# THOC1 THO complex 1 in Sus scrofa [I3LE05]

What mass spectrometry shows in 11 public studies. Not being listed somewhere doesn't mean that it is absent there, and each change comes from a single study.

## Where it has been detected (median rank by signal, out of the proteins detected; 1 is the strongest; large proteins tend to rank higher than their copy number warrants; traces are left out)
- granulosa cells: #1900 of 4300 (1 study)
- pancreas: #2600 of 6500 (2 studies, 2300 to 2800)
- pancreatic ductal organoids: #2900 of 8300 (1 study)
- distal colon: #2000 of 3200 (1 study)
- endometrium: #3000 of 5100 (1 study)
- longissimus dorsi muscle: #3000 of 5100 (1 study)
- liver: #3200 of 5600 (1 study)
- lung: #3500 of 6100 (1 study)
- lung: #3100 of 4600 (1 study)
- anterior pituitary cells: #4300 of 6400 (1 study)

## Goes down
- 6 months vs 0 months old, large-body Lijiang pigs, in longissimus dorsi muscle of large-body Lijiang pigs: 2.4× (n=3)
- 6 months vs 0 months old, small-body Lijiang pigs, in longissimus dorsi muscle of small-body Lijiang pigs: 1.7× (n=3)